**Csp – DnaJ homolog subfamily C member 5 homolog in Drosophila melanogaster**

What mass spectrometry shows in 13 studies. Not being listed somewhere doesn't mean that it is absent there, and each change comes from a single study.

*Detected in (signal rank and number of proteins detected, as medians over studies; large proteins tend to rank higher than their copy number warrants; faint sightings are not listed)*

- head	rank 560 of 4600 (4 studies, 370 to 970)
- midgut	rank 800 of 1400 (1 study)
- larva	rank 1700 of 5000 (1 study)
- male accessory gland	rank 980 of 1600 (1 study)
- whole body	rank 2100 of 4900 (2 studies, 2000 to 2100)
- testis	rank 2400 of 5700 (1 study)
- prepupa	rank 2700 of 6900 (1 study)

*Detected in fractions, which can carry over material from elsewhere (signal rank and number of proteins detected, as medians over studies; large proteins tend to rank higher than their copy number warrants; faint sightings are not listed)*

- S2 cells, lipid droplets	rank 1000 of 4100 (1 study)
- L2-4 cells, membranes	rank 1100 of 3900 (1 study)

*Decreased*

- dissected guts of adult female Drosophila melanogaster; P. entomophila infection (16 h) vs uninfected: 2.5-fold (n=5)

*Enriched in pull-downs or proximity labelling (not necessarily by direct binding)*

- streptavidin pull-downs of biotinylated proteins from flies with pan-neuronal expression of TurboID-Rab2; active TurboID-Rab2 Q65L vs inactive TurboID-Rab2 S20N: 6-fold (n=4)